ilvD Dihydroxy-acid dehydratase, Nitrososphaera viennensis [A0A060HN71]

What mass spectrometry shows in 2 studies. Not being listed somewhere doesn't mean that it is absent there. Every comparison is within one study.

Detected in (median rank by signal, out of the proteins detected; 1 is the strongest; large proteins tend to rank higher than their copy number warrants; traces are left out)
cultured cells: rank 190 of 1100 (2 studies, 44 to 330)

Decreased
0.1 mM vs 2 mM inorganic carbon, with catalase — Nitrososphaera viennensis strain EN76 cultures — 2.1× (n=9)
0 mM vs 0.25 mM inorganic carbon, with pyruvate — Nitrososphaera viennensis strain EN76 cultures — 1.6× (n=5)